Protein CUSTOS (C12orf43), Homo sapiens [F5H7W8]

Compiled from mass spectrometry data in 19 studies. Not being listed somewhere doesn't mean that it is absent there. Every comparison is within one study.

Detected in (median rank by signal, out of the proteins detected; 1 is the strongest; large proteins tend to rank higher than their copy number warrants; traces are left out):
* JSQ-3 cells; #1800 of 3300 (1 study)
* SQ20B cells; #1900 of 3200 (1 study)
* SCC61 cells; #1900 of 3300 (1 study)
* SW1463 cells; #3300 of 8600 (1 study)
* NALM-6 cells; #3400 of 8100 (1 study)
* K029A cells; #3200 of 6600 (1 study)
* AML cells; #2900 of 5700 (1 study)
* HT-1080 cells; #4000 of 8900 (1 study)
* K562 cells; #4100 of 8100 (1 study)
* T24 cells; #3900 of 5700 (1 study)
* HCT116 cells; #4500 of 6700 (3 studies, 3400 to 4700)
* LM2 cells; #4800 of 7400 (1 study)
* MDA-MB-231 cells; #4600 of 6600 (1 study)
* ARPE-19 cells; #5700 of 8300 (1 study)
* kidney tubular epithelial cells; #6100 of 9200 (1 study)

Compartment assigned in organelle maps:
* nucleus; NCI-H1568 cells, NCI-H1975 cells, NCI-H2009 cells, NCI-H727 cells

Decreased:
* day 60 vs day 5 of maturation, wild type, in human iPSC-derived cardiomyocytes: quantified only in WT day 5 (n=3)
* day 4 of differentiation vs day 0 iPSCs, in human Ff-I01 iPSCs differentiated into hepatocyte-like cells in 2D culture: 1.6× (n=2)
* day 7 of differentiation vs day 0 iPSCs, in human Ff-I01 iPSCs differentiated into hepatocyte-like cells in 2D culture: 1.6× (n=3)
* day 9 of differentiation vs day 0 iPSCs, in human Ff-I01 iPSCs differentiated into hepatocyte-like cells in 2D culture: 2.3× (n=3)
* day 11 of differentiation vs day 0 iPSCs, in human Ff-I01 iPSCs differentiated into hepatocyte-like cells in 2D culture: 2.5× (n=3); this study has 3 more such comparisons

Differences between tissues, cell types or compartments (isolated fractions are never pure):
* nucleus vs cytosol, resting cells, in Homo sapiens CD4+ T cells: 3.3× higher (n=3)

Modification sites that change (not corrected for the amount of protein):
* S134 phosphorylation (F5H3K2): DYRK1A(WT)-SFB overexpression vs parental, in human RPE-1 retinal pigment epithelial cells: 1.7× higher (n=4)
* S134 phosphorylation (F5H3K2): kinase-dead DYRK1A(K188R)-SFB vs wild-type DYRK1A-SFB overexpression, in human RPE-1 retinal pigment epithelial cells: 1.6× lower (n=4)